== Sorbitol dehydrogenase (PP_1660) in Pseudomonas putida [Q88MB4] ==

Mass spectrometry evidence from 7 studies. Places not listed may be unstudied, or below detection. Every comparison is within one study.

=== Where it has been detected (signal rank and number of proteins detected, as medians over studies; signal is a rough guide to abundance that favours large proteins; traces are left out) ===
• cultured cells; #1300 of 2600 (4 studies, 1000 to 1700)

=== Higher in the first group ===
• acetate vs glucose as carbon source, in Pseudomonas putida KT2440 wild-type strain cultures: quantified only in WT acetate (n=3)
• 24 h vs 8 h in deepwell plates, in Pseudomonas putida KT2440 engineered strain 2595: 2-fold (n=3)
• 24 h vs 8 h in tubes, in Pseudomonas putida KT2440 engineered strain 2595: 3.6-fold (n=3)

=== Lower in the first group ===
• 0.5 uM PQQ vs DMSO, start-phase culture, in Pseudomonas putida KT2440 cells: 1.8-fold (n=4)
• acetate-evolved clone vs parental strain, both grown in 100 mM acetate, in genome-reduced Pseudomonas putida KT2440 SEM1.4 cells grown on acetate minimal medium: quantified only in Parental (n=4)
• gacA E197K and fabB L77P double mutant vs parental strain, both grown in 100 mM acetate, in genome-reduced Pseudomonas putida KT2440 SEM1.4 cells grown on acetate minimal medium: quantified only in Parental (n=4)